**Pseudomonas putida selU (tRNA 2-selenouridine synthase) [Q88PM7]**

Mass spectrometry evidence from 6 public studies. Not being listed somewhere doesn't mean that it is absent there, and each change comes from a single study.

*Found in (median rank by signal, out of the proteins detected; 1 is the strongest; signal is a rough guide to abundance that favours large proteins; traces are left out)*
  cultured cells [#1300 of 2100 (5 studies, 1100 to 2300)]

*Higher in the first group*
  Pseudomonas putida KT2440 engineered strain 2595; 48 h vs 8 h in tubes: 1.7× (n=3)

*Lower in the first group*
  Pseudomonas putida KT2440 strain HGL0500 cultured in M9 glucose medium; isoprenol vs no isoprenol: 1.9× (n=3)